Extracellular proteins of the marine bacterium Pseudoalteromonas prydzensis ACAM 620 grown on colloidal chitin

Pseudoalteromonas prydzensis ACAM 620 is a marine bacterium that breaks down chitin, the polymer of N-acetylglucosamine found in crustacean shells and other marine material. It was grown in a minimal medium with colloidal chitin as its only carbon source, and the proteins left in the cleared culture supernatant were identified. This strain degrades chitin both with hydrolytic chitinases and with a lytic polysaccharide monooxygenase that oxidizes chitin chains before they are taken up and broken down further.

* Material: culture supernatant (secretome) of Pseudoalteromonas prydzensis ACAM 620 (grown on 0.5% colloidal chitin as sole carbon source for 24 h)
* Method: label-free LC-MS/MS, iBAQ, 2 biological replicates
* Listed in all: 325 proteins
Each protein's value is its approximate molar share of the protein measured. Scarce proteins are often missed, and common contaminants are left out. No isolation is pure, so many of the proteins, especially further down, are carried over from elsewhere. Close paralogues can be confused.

1. chiA – chitinase; 530000 ppm
2. PPRY_a0779 – chitodextrinase; 77000 ppm
3. endo – glycoside hydrolase; 59000 ppm
4. SPH – chitinase; 57000 ppm
5. PPRY_a2075 – competence protein; 55000 ppm
6. PPRY_a2619 – hypothetical protein; 33000 ppm
7. PPRY_a3391 – TonB-dependent receptor; 19000 ppm
8. chb – N-acetyl-beta-hexosaminidase; 12000 ppm
9. PPRY_a4305 – hypothetical protein; 9800 ppm
10. btuB – TonB-dependent receptor; 9400 ppm
11. PPRY_a0208 – copper resistance protein CopC; 9200 ppm
12. flaD – flagellin; 7500 ppm
13. ecpC – pilus assembly protein TapA; 7400 ppm
14. BPP3406 – azurin; 6300 ppm
15. PA0423 – Protein YceI; 5400 ppm
16. pelB – pectate lyase; 5200 ppm
17. aslA – arylsulfatase; 4900 ppm
18. PPRY_b0740 – integrins alpha chain; 4400 ppm
19. sodA – superoxide dismutase; 4000 ppm
20. vpr – serine protease; 3500 ppm
21. PPRY_a2806 – membrane protein; 3000 ppm
22. PPRY_a3980 – flagellar motor protein MotA; 2800 ppm
23. PA3922 – outer membrane lipoprotein-sorting protein; 2700 ppm
24. amy – alpha-amylase; 2600 ppm
25. PPRY_a3254 – adhesin; 2500 ppm
26. Smal_0815 – MAM protein; 2500 ppm
27. PPRY_a3978 – DUF3450 domain-containing protein; 2200 ppm
28. flgE – flagellar hook protein FlgE; 2100 ppm
29. acpP – acyl carrier protein; 1800 ppm
30. rplL – 50S ribosomal protein L7/L12; 1700 ppm
31. PPRY_a2747 – cytochrome C; 1600 ppm
32. PPRY_b0790 – TonB-dependent receptor; 1600 ppm
33. pal – peptidoglycan-associated lipoprotein; 1600 ppm
34. hemR – hemin receptor; 1500 ppm
35. PPRY_b0750 – hypothetical protein; 1500 ppm
36. fldA – flavodoxin; 1500 ppm
37. rpmF – 50S ribosomal protein L32; 1300 ppm
38. PPRY_a2397 – DNA degradation protein EddB; 1200 ppm
39. rplB – 50S ribosomal protein L2; 1100 ppm
40. tuf1 – translation elongation factor Tu; 1100 ppm
41. PPRY_a3255 – hypothetical protein; 1000 ppm
42. sucB – dihydrolipoamide succinyltransferase; 1000 ppm
43. rplO – 50S ribosomal protein L15; 1000 ppm
44. PPRY_a2186 – T1SS-143 repeat domain-containing protein, partial; 1000 ppm
45. BUsg_176 – peroxidase; 990 ppm
46. PPRY_a2807 – membrane protein; 950 ppm
47. dsbA – disulfide bond formation protein; 940 ppm
48. PPRY_a2320 – Nikel transport family protein NikM; 910 ppm
49. volA – lipase; 790 ppm
50. ndk – nucleoside diphosphate kinase; 780 ppm
51. PPRY_a0918 – hypothetical protein; 770 ppm
52. rplC – 50S ribosomal protein L3; 730 ppm
53. PPRY_a0452 – porin; 720 ppm
54. fct – TonB-dependent siderophore receptor; 720 ppm
55. bdlA – chemotaxis protein; 650 ppm
56. cysK – cysteine synthase A; 630 ppm
57. copB – copper resistance protein CopB; 630 ppm
58. rplQ – 50S ribosomal protein L17; 610 ppm
59. PPRY_a2882 – chitinase; 590 ppm
60. PPRY_a2741 – peptidase; 580 ppm
61. glnA – type I glutamate--ammonia ligase; 560 ppm
62. rplS – 50S ribosomal protein L19; 540 ppm
63. BLi04129 – pectate trisaccharide-lyase; 530 ppm
64. PPRY_a4156 – hypothetical protein; 510 ppm
65. fkpA – peptidylprolyl isomerase; 510 ppm
66. irgA – TonB-dependent receptor; 500 ppm
67. PPRY_a2567 – hypothetical protein; 480 ppm
68. PPRY_b0764 – protein prenylyltransferase domain-containing protein; 480 ppm
69. PPRY_a1405 – GlyGly-CTERM sorting domain-containing protein; 470 ppm
70. PPRY_a0389 – methyltransferase; 470 ppm
71. PPRY_a3418 – hypothetical protein; 470 ppm
72. PPRY_a0204 – metal-binding protein; 460 ppm
73. PPRY_a1125 – hypothetical protein; 450 ppm
74. ydbL – hypothetical protein; 440 ppm
75. pcoA – copper resistance protein CopA; 430 ppm
76. dps – DNA starvation/stationary phase protection protein; 420 ppm
77. rplF – 50S ribosomal protein L6; 410 ppm
78. rplV – 50S ribosomal protein L22; 400 ppm
79. secB – protein-export chaperone SecB; 400 ppm
80. arcA – two-component system response regulator ArcA; 390 ppm
81. fklB – peptidylprolyl isomerase; 390 ppm
82. ydiY – hypothetical protein; 380 ppm
83. PPRY_a1711 – hypothetical protein; 370 ppm
84. VV2_1146 – peptidase M9; 360 ppm
85. glnB – nitrogen regulatory protein P-II 1; 350 ppm, seen in 1 of 2
86. PPRY_b0313 – PEGA domain protein; 350 ppm
87. rplY – 50S ribosomal protein L25/general stress protein Ctc; 340 ppm
88. dapb3 – S9 family peptidase; 330 ppm
89. tolC – outer membrane channel protein TolC; 330 ppm
90. PPRY_a0206 – DUF4440 domain-containing protein; 330 ppm
91. hupB – transcriptional regulator HU subunit alpha; 320 ppm
92. nprV – peptidase; 310 ppm
93. oprF – flagellar motor protein MotB; 310 ppm
94. PPRY_a0740 – ligand-gated channel protein; 300 ppm
95. PPRY_a3368 – ligand-gated channel protein; 300 ppm
96. gltA – citrate (Si)-synthase; 290 ppm
97. rpsA – 30S ribosomal protein S1; 290 ppm
98. rplI – 50S ribosomal protein L9; 280 ppm
99. PPRY_b0409 – hypothetical protein; 280 ppm
100. Saci_1674 – gluconolactonase; 280 ppm
101. ompW – membrane protein; 280 ppm
102. PPRY_b1003 – hypothetical protein; 270 ppm
103. flgK – flagellar hook-associated protein FlgK; 260 ppm
104. PPRY_a0328 – copper chaperone; 250 ppm
105. PPRY_a2035 – histidine phosphatase family protein; 250 ppm
106. fhuE – TonB-dependent siderophore receptor; 240 ppm
107. tal – transaldolase; 240 ppm
108. rplD – 50S ribosomal protein L4; 240 ppm
109. lpdA – dihydrolipoyl dehydrogenase; 230 ppm
110. infC – translation initiation factor IF-3; 220 ppm
111. rpoA – DNA-directed RNA polymerase subunit alpha; 220 ppm
112. dapD – 2,3,4,5-tetrahydropyridine-2,6-dicarboxylate N-succinyltransferase; 220 ppm
113. eda – keto-deoxy-phosphogluconate aldolase; 220 ppm
114. PPRY_b0528 – hypothetical protein; 220 ppm
115. PPRY_a0908 – hemolysin-type calcium-binding protein; 210 ppm
116. pnp – polyribonucleotide nucleotidyltransferase; 200 ppm
117. rpsH – 30S ribosomal protein S8; 200 ppm
118. XCC0851 – peptidase S8; 190 ppm
119. PPRY_a2584 – hypothetical protein; 190 ppm
120. rpsG – 30S ribosomal protein S7; 190 ppm
121. lapA – aminopeptidase; 190 ppm
122. PPRY_a2017 – 27 kDa antigen Cfp30B; 170 ppm
123. PPRY_a2233 – hypothetical protein; 170 ppm
124. PPRY_a2599 – membrane assembly protein AsmA; 170 ppm
125. rplK – 50S ribosomal subunit protein L11; 160 ppm
126. fumC2 – aspartate ammonia-lyase; 160 ppm
127. PPRY_a0724 – hypothetical protein; 160 ppm
128. PPRY_a2321 – periplasmic-like protein; 160 ppm
129. PPRY_b0335 – hemolysin D; 160 ppm
130. ilvC – ketol-acid reductoisomerase; 160 ppm
131. PPRY_a3984 – TPR repeat-containing protein; 160 ppm
132. PPRY_a4161 – type IV pilin; 160 ppm
133. trxB – thioredoxin-disulfide reductase; 150 ppm
134. nqrA – Na(+)-translocating NADH-quinone reductase subunit A; 150 ppm
135. PPRY_b0525 – haloacid dehalogenase; 150 ppm
136. sucC – succinate--CoA ligase subunit beta; 140 ppm
137. PPRY_a1898 – hypothetical protein; 140 ppm
138. PPRY_b0582 – TonB-dependent receptor; 140 ppm
139. foxA – TonB-dependent receptor; 140 ppm
140. dnaK – molecular chaperone DnaK; 140 ppm
141. iutA – ligand-gated channel protein; 140 ppm
142. fusA2 – elongation factor G; 140 ppm
143. ZK262.3 – lipase; 140 ppm
144. edd – phosphogluconate dehydratase; 130 ppm
145. pepA – leucyl aminopeptidase; 130 ppm
146. PPRY_a0073 – YceI-like domain protein; 120 ppm
147. PPRY_a3535 – hypothetical protein; 120 ppm
148. dcp – dipeptidyl carboxypeptidase; 120 ppm
149. PPRY_a1224 – hypothetical protein; 120 ppm
150. pfeA – ligand-gated channel protein; 110 ppm
151. PPRY_b0327 – type VI secretion system-associated protein; 110 ppm, seen in 1 of 2
152. PPRY_a3141 – sorbosone dehydrogenase; 110 ppm
153. degQ – serine endoprotease DegQ; 110 ppm
154. fliD – flagellar cap protein; 110 ppm
155. pepB – aminopeptidase PepB; 100 ppm
156. yyaQ – Predicted DNA-binding protein, MmcQ/YjbR family; 100 ppm
157. hlyB – methyl-accepting chemotaxis protein; 99 ppm
158. aldA – aldehyde dehydrogenase; 98 ppm
159. PPRY_a2293 – TonB family C-terminal domain-containing protein; 97 ppm
160. yliI – dehydrogenase; 96 ppm
161. PPRY_a2930 – hypothetical protein; 96 ppm
162. aspC – aromatic amino acid aminotransferase; 96 ppm
163. PPRY_a2234 – hypothetical protein; 94 ppm, seen in 1 of 2
164. PPRY_b0485 – TonB-dependent receptor; 91 ppm
165. PPRY_b0547 – TonB-dependent receptor; 90 ppm
166. rpsP – 30S ribosomal protein S16; 89 ppm
167. PPRY_b0328 – EvpB family type VI secretion protein; 85 ppm
168. slyD – peptidylprolyl isomerase; 81 ppm
169. PPRY_b0301 – hypothetical protein; 80 ppm
170. pgi – glucose-6-phosphate isomerase; 79 ppm
171. PPRY_b0099 – peptidoglycan-binding protein; 79 ppm
172. aceE – pyruvate dehydrogenase (acetyl-transferring), homodimeric type; 77 ppm
173. purD – phosphoribosylamine--glycine ligase; 75 ppm
174. PPRY_b0744 – hypothetical protein; 74 ppm
175. hutI – amidohydrolase; 74 ppm
176. hpf – ribosomal subunit interface protein; 73 ppm
177. rpoB – DNA-directed RNA polymerase subunit beta; 71 ppm
178. rplA – 50S ribosomal protein L1; 71 ppm
179. yajC – preprotein translocase subunit YajC; 70 ppm
180. PPRY_a2620 – Exopolysaccharide biosynthesis protein YbjH; 70 ppm
181. phoB – alkaline phosphatase; 68 ppm
182. nqrF – NADH:ubiquinone reductase (Na(+)-transporting) subunit F; 68 ppm
183. map – type I methionyl aminopeptidase; 66 ppm
184. bamB – outer membrane protein assembly factor BamB; 66 ppm
185. PPRY_a3171 – lipoprotein; 65 ppm
186. atpD – F0F1 ATP synthase subunit beta; 65 ppm
187. PPRY_a2887 – polysaccharide deacetylase; 64 ppm
188. gyrB – DNA gyrase subunit B; 59 ppm
189. PPRY_b0526 – glyceraldehyde-3-phosphate dehydrogenase; 58 ppm
190. PPRY_b0745 – hypothetical protein; 56 ppm
191. sigE – RNA polymerase subunit sigma-70; 54 ppm
192. gyrA – DNA gyrase subunit A; 54 ppm
193. acsA – acetate--CoA ligase; 54 ppm
194. leuB – 3-isopropylmalate dehydrogenase; 52 ppm
195. bcp – thioredoxin-dependent thiol peroxidase; 52 ppm
196. fyuA – TonB-dependent receptor; 51 ppm
197. PPRY_a3041 – histidine kinase; 51 ppm
198. PPRY_a0661 – membrane protein; 50 ppm
199. PPRY_a1693 – hypothetical protein; 50 ppm
200. PPRY_b0112 – monooxygenase; 49 ppm
201. yiiD – GNAT family N-acetyltransferase; 48 ppm
202. fabG – short-chain dehydrogenase; 48 ppm
203. PPRY_b0286 – TonB-dependent receptor; 48 ppm
204. gor – glutathione-disulfide reductase; 48 ppm
205. htpG – molecular chaperone HtpG; 48 ppm
206. PPRY_a0947 – pilin biogenesis protein; 45 ppm
207. PPRY_a3020 – NHL repeat containing protein; 44 ppm
208. ohr – Ohr subfamily peroxiredoxin; 44 ppm
209. PPRY_a0567 – hypothetical protein; 42 ppm
210. argG – argininosuccinate synthase; 42 ppm
211. pykA – pyruvate kinase; 41 ppm
212. ihfB – integration host factor subunit beta; 41 ppm, seen in 1 of 2
213. sucA – 2-oxoglutarate dehydrogenase E1 component; 40 ppm
214. PA4781 – two-component system response regulator; 40 ppm
215. PPRY_a1395 – hypothetical protein; 39 ppm
216. nlpD – peptidoglycan-binding protein; 38 ppm
217. asd – aspartate-semialdehyde dehydrogenase; 38 ppm
218. sucD – succinate--CoA ligase subunit alpha; 38 ppm
219. DAPB – peptidase S9; 38 ppm
220. rpoC – DNA-directed RNA polymerase subunit beta'; 38 ppm
221. sdhA – succinate dehydrogenase flavoprotein subunit; 37 ppm
222. vgrG1 – type IV secretion protein Rhs; 36 ppm
223. purA1 – adenylosuccinate synthase; 35 ppm
224. yuxL – acylaminoacyl-peptidase; 35 ppm
225. bepD – efflux transporter periplasmic adaptor subunit; 35 ppm
226. PPRY_a2332 – Phosphate-selective porin O and P; 34 ppm
227. PPRY_a2328 – hypothetical protein; 34 ppm
228. PPRY_b0644 – hypothetical protein; 34 ppm
229. PPRY_a3836 – dienelactone hydrolase; 33 ppm
230. yhfA – OsmC/Ohr family protein; 32 ppm
231. lysS – lysine--tRNA ligase; 32 ppm
232. PPRY_b0594 – carbohydrate-binding family V/XII; 30 ppm
233. gdh – NAD-glutamate dehydrogenase; 29 ppm
234. fadE – acyl-CoA dehydrogenase; 29 ppm
235. ppiD – peptidylprolyl isomerase; 29 ppm
236. ribB – bifunctional 3,4-dihydroxy-2-butanone-4-phosphate synthase/GTP cyclohydrolase II; 28 ppm
237. SBT5.4 – PII-type proteinase precursor; 28 ppm
238. PPRY_a3747 – TonB-dependent receptor; 28 ppm
239. pyrC – dihydroorotase; 28 ppm, seen in 1 of 2
240. mlcH – serine hydrolase; 28 ppm, seen in 1 of 2
241. icd2 – isocitrate dehydrogenase (NADP(+)); 27 ppm
242. PPRY_a2914 – hypothetical protein; 27 ppm, seen in 1 of 2
243. cga – glucan 1,4-alpha-glucosidase; 27 ppm
244. tpiA – triose-phosphate isomerase; 25 ppm
245. NUDT3 – Zn-dependent hydrolase; 25 ppm
246. hemX – uroporphyrinogen-III synthase; 24 ppm
247. PPRY_a2596 – hypothetical protein; 24 ppm
248. surA – peptidylprolyl isomerase SurA; 24 ppm
249. mdtE – efflux transporter periplasmic adaptor subunit; 24 ppm, seen in 1 of 2
250. tkt2 – transketolase; 24 ppm
251. PPRY_b0345 – hypothetical protein; 24 ppm
252. secY – preprotein translocase subunit SecY; 23 ppm
253. PPRY_a1444 – peptidase M28; 23 ppm
254. curA – NADP-dependent oxidoreductase; 22 ppm
255. PPRY_a3692 – DUF4402 domain-containing protein; 22 ppm, seen in 1 of 2
256. amsH – polysaccharide biosynthesis protein; 21 ppm, seen in 1 of 2
257. PPRY_a0296 – hypothetical protein; 21 ppm
258. carB – carbamoyl phosphate synthase large subunit; 21 ppm
259. prkA – PrkA family serine protein kinase; 21 ppm
260. PPRY_a2744 – hypothetical protein; 21 ppm
261. NMB0964 – ligand-gated channel protein; 21 ppm, seen in 1 of 2
262. zwf – glucose-6-phosphate dehydrogenase; 21 ppm
263. nlpI – lipoprotein NlpI; 20 ppm, seen in 1 of 2
264. PPRY_a3243 – TonB-dependent receptor; 20 ppm, seen in 1 of 2
265. ilvE – branched-chain-amino-acid transaminase; 20 ppm, seen in 1 of 2
266. pilT – twitching motility protein PilT; 20 ppm
267. accC – acetyl-CoA carboxylase biotin carboxylase subunit; 20 ppm
268. pstS – phosphate-binding protein; 20 ppm
269. asnS – asparagine--tRNA ligase; 19 ppm
270. rne – ribonuclease; 19 ppm
271. nusA – transcription termination/antitermination protein NusA; 19 ppm
272. tpx – lipid hydroperoxide peroxidase; 18 ppm
273. epsD – type II secretion system protein GspD; 18 ppm
274. BQ2027_MB2939C – Xaa-Pro dipeptidase; 18 ppm
275. PPRY_a4094 – putative porin; 18 ppm, seen in 1 of 2
276. dacA – D-alanyl-D-alanine carboxypeptidase; 17 ppm
277. acnB – aconitate hydratase; 16 ppm
278. nrdA – ribonucleoside-diphosphate reductase subunit alpha; 16 ppm
279. atpA – F0F1 ATP synthase subunit alpha; 16 ppm, seen in 1 of 2
280. ppc – phosphoenolpyruvate carboxylase; 16 ppm
281. atpF – F0F1 ATP synthase subunit B; 16 ppm
282. bamC – outer membrane assembly protein BamC; 15 ppm, seen in 1 of 2
283. PPRY_a4122 – porin; 15 ppm
284. per – aminotransferase; 14 ppm, seen in 1 of 2
285. viuA – membrane protein; 13 ppm, seen in 1 of 2
286. aceF – pyruvate dehydrogenase complex dihydrolipoyllysine-residue acetyltransferase; 13 ppm
287. hflC – HflC protein; 13 ppm, seen in 1 of 2
288. infB – translation initiation factor IF-2; 13 ppm
289. pvdQ – peptidase S45; 12 ppm
290. PPRY_a1527 – SIMPL domain-containing protein; 12 ppm, seen in 1 of 2
291. clpV1 – ClpV1 family T6SS ATPase; 12 ppm
292. Fap – acyl-peptide hydrolase; 12 ppm, seen in 1 of 2
293. PPRY_a2978 – LuxR family transcriptional regulator; 12 ppm
294. PPRY_a4396 – lytic transglycosylase; 12 ppm
295. ECE1 – peptidase M13; 11 ppm, seen in 1 of 2
296. nagB – glucosamine-6-phosphate deaminase; 11 ppm
297. PPRY_a0916 – capsule biosynthesis protein CapA; 11 ppm
298. bamA – outer membrane protein assembly factor BamA; 11 ppm
299. rpoD – RNA polymerase sigma factor RpoD; 11 ppm
300. cysN – sulfate adenylyltransferase subunit CysN; 10 ppm, seen in 1 of 2
301. secA – preprotein translocase subunit SecA; 10 ppm, seen in 1 of 2
302. gltX – glutamate--tRNA ligase; 10 ppm
303. lgrC – non-ribosomal peptide synthetase; 9.9 ppm
304. PPRY_a0660 – membrane protein; 9.8 ppm
305. PPRY_b0725 – TonB-dependent receptor; 9 ppm, seen in 1 of 2
306. glyA – serine hydroxymethyltransferase; 9 ppm, seen in 1 of 2
307. PPRY_a0762 – KTSC domain-containing protein; 8.9 ppm, seen in 1 of 2
308. recQ – recombinase RecQ; 8.6 ppm
309. H16_A2524 – cation acetate symporter; 8.6 ppm, seen in 1 of 2
310. pseB – UDP-N-acetylglucosamine 4,6-dehydratase (inverting); 8.5 ppm, seen in 1 of 2
311. ftsH – ATP-dependent metalloprotease; 7.5 ppm
312. pulA – pullulanase; 7.3 ppm
313. PPRY_a3340 – Capsule assembly protein Wzi; 7.2 ppm, seen in 1 of 2
314. NGR_a01040 – peptidase M16; 5.4 ppm
315. katG – catalase/peroxidase HPI; 5.4 ppm, seen in 1 of 2
316. fusA1 – elongation factor G; 5.2 ppm, seen in 1 of 2
317. PPRY_a2532 – peptidase M14; 5.2 ppm
318. PPRY_b0071 – aminopeptidase; 5.1 ppm, seen in 1 of 2
319. hex – beta-N-acetylhexosaminidase; 4.9 ppm
320. guaA – GMP synthase (glutamine-hydrolyzing); 4.8 ppm, seen in 1 of 2
321. ACE – peptidyl-dipeptidase; 4 ppm, seen in 1 of 2
322. purL – phosphoribosylformylglycinamidine synthase; 3.1 ppm, seen in 1 of 2
323. PPRY_a3674 – flagellar biosynthesis protein FlgP; 2.7 ppm, seen in 1 of 2
324. PPRY_b1016 – TonB-dependent receptor; 2.3 ppm, seen in 1 of 2
325. PPRY_a3007 – hypothetical protein; 2.1 ppm, seen in 1 of 2

Chitinase ChiA is by far the most abundant protein, making up about half of the total. A chitodextrinase, an endo-glycoside hydrolase and a second chitinase follow well behind at roughly 6–8% each, and an N-acetyl-beta-hexosaminidase is present at about 1%, which is consistent with a secretome geared to chitin breakdown. Outer-membrane TonB-dependent receptors, flagellin and pilus components also appear. Ribosomal proteins, elongation factor Tu and other cytoplasmic enzymes are present at low levels and probably come from cell lysis or shed membrane material rather than from secretion. Values are each protein's share of the summed iBAQ intensity in the sample, not absolute amounts.